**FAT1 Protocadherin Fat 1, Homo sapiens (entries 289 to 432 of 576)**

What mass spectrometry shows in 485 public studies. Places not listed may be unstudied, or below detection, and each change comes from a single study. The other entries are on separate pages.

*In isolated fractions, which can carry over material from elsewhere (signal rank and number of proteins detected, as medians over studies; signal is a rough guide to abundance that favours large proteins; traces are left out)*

- BxPC-3 cells, culture medium  rank 190 of 2600 (1 study)
- fibroblasts, nucleus (Homo sapiens with Murine respirovirus)  rank 330 of 6600 (1 study)
- iPSC-derived astrocytes, culture medium  rank 230 of 3100 (1 study)
- fibroblasts, culture medium  rank 140 of 970 (2 studies, 100 to 170)
- pancreatic cancer cell lines, culture medium  rank 260 of 2900 (2 studies, 220 to 290)
- T47D cells, mitochondria  rank 220 of 2100 (1 study)
- HPDE6-C7 cells, cell-derived extracellular matrix  rank 120 of 570 (1 study)
- MDA-MB-468 cells, culture medium  rank 240 of 2400 (1 study)
- HCT116 cells, extracellular vesicles  rank 210 of 1800 (1 study)
- MIA PaCa-2 cells, cell surface  rank 180 of 1300 (1 study)
- A431 cells, culture medium  rank 170 of 1100 (1 study)
- HBEC34-KT cells, culture medium  rank 190 of 1400 (1 study)
- pancreatic stellate cells, cell surface  rank 210 of 1800 (1 study)
- PANC-1 cells, culture medium  rank 210 of 1600 (3 studies, 40 to 500)
- HPDE H6c7 cells, culture medium  rank 120 of 510 (1 study)
- stem cells from human exfoliated deciduous teeth, culture medium  rank 240 of 2100 (1 study)
- HCT116 cells, membranes  rank 310 of 3100 (2 studies, 100 to 510)
- HT-29 cells, extracellular vesicles  rank 280 of 2300 (1 study)
- MDA-MB-231 cells, exosomes  rank 140 of 530 (1 study)
- mesenchymal stromal cells, extracellular vesicles  rank 290 of 2200 (1 study)
- keratinocytes, culture medium  rank 240 of 1400 (2 studies, 120 to 360)
- HepG2 cells, mitochondria  rank 260 of 1700 (1 study)
- bone marrow mesenchymal stromal cells, culture medium  rank 290 of 1900 (1 study)
- HEK293T cells, extracellular vesicles  rank 380 of 3400 (2 studies, 89 to 680)
- MHCCLM3 cells, extracellular vesicles  rank 260 of 1500 (1 study)
- dental pulp stem cells, culture medium  rank 330 of 2300 (1 study)
- Jurkat cells, extracellular vesicles  rank 270 of 1600 (1 study)
- RL95-2 cells, extracellular vesicles  rank 260 of 1400 (1 study)
- U2OS cells, mitochondria  rank 330 of 2100 (1 study)
- HCC4018 cells, culture medium  rank 280 of 1500 (1 study)
- MCF-7 cells, extracellular vesicles  rank 330 of 2000 (2 studies, 99 to 550)
- WI-26 fibroblasts, culture medium  rank 330 of 2000 (1 study)
- breast fibroblasts, extracellular vesicles  rank 320 of 1900 (1 study)
- myoblasts, membranes  rank 440 of 3000 (1 study)
- Caco-2 cells, culture medium  rank 390 of 2200 (1 study)
- MDA-MB-231 cells, extracellular vesicles  rank 310 of 1400 (2 studies, 220 to 410)
- MIA PaCa-2 cells, culture medium  rank 360 of 1900 (2 studies, 270 to 460)
- RPE1 cells, chromatin  rank 580 of 4600 (1 study)
- A549 cells, early endosomes (Homo sapiens with Influenza A virus)  rank 750 of 7400 (1 study)
- H1975 cells, culture medium  rank 300 of 1200 (1 study)
- BLaER1 cells, chromatin  rank 630 of 4800 (1 study)
- N/TERT keratinocytes, cell surface  rank 490 of 2800 (1 study)
- ASC52telo cells, extracellular vesicles  rank 560 of 3700 (1 study)
- Expi293F cells, extracellular vesicles  rank 500 of 2900 (1 study)
- LAPC-4 cells, extracellular vesicles  rank 710 of 5600 (1 study)
- trophectoderm stem cells, extracellular vesicles  rank 460 of 2300 (1 study)
- Caco-2 cells, extracellular vesicles  rank 410 of 1700 (1 study)
- A549 cells, culture medium  rank 550 of 2900 (2 studies, 100 to 1000)
- RS4;11 cells, cell surface  rank 530 of 2600 (1 study)
- MHCC97L cells, extracellular vesicles  rank 390 of 1500 (1 study)
- HF-TERT fibroblasts, cell surface (Homo sapiens with human cytomegalovirus)  rank 440 of 1700 (1 study)
- SH-SY5Y cells, plasma membrane  rank 720 of 4600 (1 study)
- glioblastoma cells, culture medium  rank 510 of 2300 (1 study)
- PC-3 cells, extracellular vesicles  rank 640 of 3600 (1 study)
- HUVEC, extracellular matrix deposit  rank 480 of 1700 (1 study)
- MRC-5 cells, membranes  rank 640 of 2800 (1 study)
- HEK293T cells, lysosomes  rank 620 of 2600 (1 study)
- nasal epithelial cells, mucus  rank 760 of 4000 (1 study)
- MDA-MB-231 cells, mitochondria  rank 550 of 2100 (1 study)
- HEK293T cells, REEP5-positive ER membrane vesicles  rank 740 of 3700 (1 study)
- RKO cells, culture medium  rank 570 of 2200 (1 study)
- HEK293F cells, sucrose cushion pellet  rank 570 of 2000 (1 study)
- bronchial epithelial cells, mucus  rank 820 of 4000 (1 study)
- HCT116 cells, cytoplasm  rank 690 of 2700 (1 study)
- KM12L4a cells, culture medium  rank 710 of 2700 (1 study)
- pancreatic ductal adenocarcinoma cells, secretome  rank 900 of 3100 (1 study)
- HCT116 cells, nucleus  rank 970 of 3500 (3 studies, 640 to 970)
- SW480 cells, culture medium  rank 1200 of 5100 (1 study)
- vascular smooth muscle cells, extracellular vesicles  rank 1200 of 3900 (1 study)
- fibroblasts, cytosol (Homo sapiens with Murine respirovirus)  rank 1400 of 5900 (1 study)
- fibroblasts, cytosol  rank 1500 of 6100 (1 study)
- A549 cells, late endosomes (Homo sapiens with Influenza A virus)  rank 1600 of 7200 (1 study)
- iPSC-derived cardiac fibroblast matrix, decellularized extracellular matrix  rank 1700 of 5700 (1 study)

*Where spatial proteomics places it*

- endoplasmic reticulum (UniProt gives cell membrane and nucleus)  MRC-5 cells, fibroblasts, HEK293 cells, CFBE41o- cells, A549 cells
- plasma membrane  fibroblasts, U2OS cells, SGBS preadipocytes, iNeurons

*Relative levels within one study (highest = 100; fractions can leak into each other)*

- stomach cancer cell lines 100, kidney cancer cell lines 98, soft tissue cancer cell lines 91, large intestine cancer cell lines 90, down to haematopoietic and lymphoid cancer cell lines 18
- RERF-LC-KJ cells 100, PC-3 cells 38, ABC-1 cells 4
- BT-549 cells 100, HCC1569 cells 58, HCC1937 cells 52, SK-BR-3 cells 50, down to MCF7 cells 17
- CAL-51 cells 100, HCC1143 cells 75, SUM149PT cells 71, HCC38 cells 58, down to T47D cells 23
- BT-549 cells 100, HCC2157 cells 63, MDA-MB-231 cells 49, MDA-MB-468 cells 44, down to HCC1599 cells 28
- HT-29 cells 100, induced pluripotent stem cells 28, RKO cells 19
- foreskin fibroblasts 100, embryonic stem cells 62, embryoid bodies 53
- Caki-2 cells 100, A-498 cells 83, ACHN cells 8
- COG-LL-317 cells 100, COG-LL-319h cells 83, COG-LL-402h cells 68, 697 cells 62, down to COG-LL-394h cells 7
- KYSE-270 cells 100, SU.86.86 cells 85
- iPSC-derived endothelial cells 100, induced pluripotent stem cells 21
- fractions of trophectoderm stem cells: extracellular vesicles 100, nanovesicles 5
- Jurkat cells 100, CAL-33 cells 72, HEK293T cells 57, SK-N-AS cells 42
- HCT116 cells 100, RPE1 cells 31, U2OS cells 17, HEK293T cells 9
- LPS141 cells 100, Jurkat cells 47, NCI-H2030 cells 45, BLM cells 37, down to NCI-H1975 cells 26
- colorectal cancer cell lines culture medium 100, cancer-associated fibroblasts culture medium 66, lung cancer cell lines culture medium 50, pancreatic cancer cell lines culture medium 43
- AsPC-1 cells 100, HPAC cells 68, PANC-1 cells 51, SW1990 cells 23, down to MIA PaCa-2 cells 8
- fractions of HEK293T cells: REEP5-positive ER membrane vesicles 100, microsomes 26, whole 11
- fractions of HEK293T cells: SEC61b-positive ER membrane vesicles 100, microsomes 35, whole 18
- fractions of MDA-MB-231 cells: blebbisomes 100, small extracellular vesicles 87, motile vesicles 71, large extracellular vesicles 44

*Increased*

- riboflavin-deficient vs 1 µM riboflavin medium, 144 h, in human A375 melanoma cells: 1.8-fold (n=5)
- CR-1-31-B (10 nM, 36 h) vs DMSO, in human A375 melanoma cells: 5.4-fold (n=4)
- CR-1-31-B (10 nM, 36 h) vs DMSO, in BRAF-inhibitor-resistant human A375R melanoma cells selected with PLX4032: 2.7-fold (n=4)
- bleomycin (60 ug/mL, 72 h) vs DMSO control, in human A549 lung adenocarcinoma cells: 1.7-fold (n=5)
- CHIR99021 vs untreated, in concentrated conditioned medium of human bone marrow-derived multipotent stromal cells cultured in serum-free medium: 1.6-fold (n=4)
- TNFa-mix vs untreated, in human Caco-2 cells: 2.9-fold (n=6)
- STBD1 siRNA knockdown vs control siRNA, in human clear cell renal cell carcinoma (ccRCC) cell line cells: 1.6-fold (n=3)
- colon tumour vs non-tumour mucosa, in extracellular vesicles isolated from the interstitium of human colon tissue: 3-fold (n=10)
- microsatellite stable colorectal cancer vs healthy colon, in newly synthesized secreted proteins in culture medium of patient-derived colon organoids: 10-fold (n=3)
- embryoid body differentiation vs undifferentiated stem cells, in embryoid bodies differentiated from human H9 embryonic stem cells vs human H9 embryonic stem cells: 1.5-fold (n=3)
- Barrett's esophagus vs normal esophagus, in esophageal biopsies from humans: 12-fold (n=5)
- chloroquine vs untreated, in human Hap1 cells: 3.7-fold (n=2)
- chloroquine vs untreated, both DDI2 knockout, in human Hap1 cells: 4.4-fold (n=2)
- BRG1 knockout after 8 months vs early time point, in human HCT116 colorectal cancer cells: 2.1-fold (n=2)
- CSC-enriched spheroids in serum-free 3D culture vs adherent parental cells in serum-containing medium, in human HCT116 colorectal cancer cells: 3.8-fold (n=3)
- MG132 (from 2 h after infection) vs no MG132, in vaccinia virus infection at 12 h, in human HFFF-TERT fibroblasts: 2.1-fold (n=3)
- LYN knockout vs wild type, in secreted proteins in serum-free conditioned medium of human HS-5 bone marrow stromal cells: quantified only in LYN KO (n=3)
- RSL3 vs vehicle (DMSO), in human HT-1080 fibrosarcoma cells: 1.4-fold (n=3)
- 10 mM FAC vs untreated, in human Huh7 hepatoma cells: 2.1-fold (n=4)
- 1 mM FAC with copper vs untreated, in human Huh7 hepatoma cells: 1.5-fold (n=4)
- 10 mM FAC with copper vs untreated, in human Huh7 hepatoma cells: 2-fold (n=4)
- DMAG-17 (3 days) vs untreated, in proliferative early-passage human IMR90 lung fibroblasts: 2-fold (n=3)
- serum starvation (0.01% FBS, 1 day) vs complete medium, in proliferative early-passage human IMR90 lung fibroblasts: 1.6-fold (n=3)
- FAM134A/B/C, TEX264 and CCPG1 quintuple knockout vs wild type, in day-12 induced neurons derived from human H9 embryonic stem cells: 1.3-fold (n=3)
- ATG12 knockout vs wild type, in day-12 induced neurons derived from human H9 embryonic stem cells: 1.3-fold (n=3)
- day 60 vs day 5 of maturation, wild type, in human iPSC-derived cardiomyocytes: 5.9-fold (n=3)
- day 60 vs day 5 of maturation, cTnC D65A mutant, in human iPSC-derived cardiomyocytes: 6-fold (n=3)
- HTT antisense oligonucleotide vs non-targeting control antisense oligonucleotide, in human iPSC-derived cortical neurons: 2.4-fold (n=5)
- iPSC-derived endothelial cells (day 21) vs undifferentiated iPSCs, in human iPSC-derived endothelial cells vs human induced pluripotent stem cells: 5-fold (n=3)
- passage 0 vs day 17 of differentiation, in human induced pluripotent stem cells differentiated into keratinocytes in culture: 1.7-fold (n=5)
- day 28 of neuronal differentiation vs undifferentiated iPSCs, in human KOLF2.1J iPSCs differentiated into neurons in culture: 1.5-fold (n=5)
- day 9 of differentiation vs day 0 iPSCs, in human Ff-I01 iPSCs differentiated into hepatocyte-like cells in 2D culture: 1.5-fold (n=3)
- day 11 of differentiation vs day 0 iPSCs, in human Ff-I01 iPSCs differentiated into hepatocyte-like cells in 2D culture: 3.5-fold (n=3)
- day 13 of differentiation vs day 0 iPSCs, in human Ff-I01 iPSCs differentiated into hepatocyte-like cells in 2D culture: 5.2-fold (n=3)
- day 17 of differentiation vs day 0 iPSCs, in human Ff-I01 iPSCs differentiated into hepatocyte-like cells in 2D culture: 1.9-fold (n=2)
- day 21 of differentiation vs day 0 iPSCs, in human Ff-I01 iPSCs differentiated into hepatocyte-like cells in 2D culture: 2-fold (n=3)
- pitavastatin (24 h) vs DMSO, in BRAF-inhibitor resistant cells, in human K029A melanoma cells: 1.7-fold (n=3)
- chronic BRAF-inhibitor resistant vs parental, both DMSO-treated, in human K029A melanoma cells: 3.4-fold (n=3)
- pitavastatin (24 h) vs DMSO, in LacZ-expressing cells, in chronically BRAF-inhibitor adapted human K029A melanoma cells: 1.3-fold (n=3)
- ATP6V1E1 knockdown vs non-targeting control, in lysosomes isolated by Lyso-IP from human K562 CRISPRi cells (total lysosomal extract): 2.5-fold (n=3)
- 50 µM forskolin (24 h) vs ethanol solvent control, in human KGN granulosa tumor cells: quantified only in forskolin (n=3)
- aortic valve stenosis vs mitral valve regurgitation, in left ventricular myocardial tissue of human adults: 1.9-fold (n=17)
- 10 nM R1881 vs ethanol vehicle, in human LNCaP cells grown in charcoal-stripped serum medium: 2-fold (n=3)
- tamoxifen-resistant (TAMR) cells with 4-hydroxytamoxifen vs parental cells in normal medium, in human MCF7 breast cancer cells: 1.6-fold (n=3)
- PLXNB2 siRNA knockdown vs control siRNA, both as clusters, in human MDA-MB-231 breast cancer cells: 1.8-fold (n=3)
- cisplatin-resistant vs cisplatin-sensitive, in human MDA-MB-231 triple-negative breast cancer cells: 2.3-fold (n=3)
- palbociclib (7 days) vs DMSO, in serum-containing medium, in human MDA-MB-231 breast cancer cells: 1.8-fold (n=2)
- palbociclib (7 days) vs DMSO, serum-free medium for the last 24 h, in human MDA-MB-231 breast cancer cells: 1.3-fold (n=3)
- day 10 vs day 1 of differentiation, without IGF1, in primary human myotubes differentiated in culture from skeletal muscle myoblasts in serum-free medium: 2.8-fold (n=4)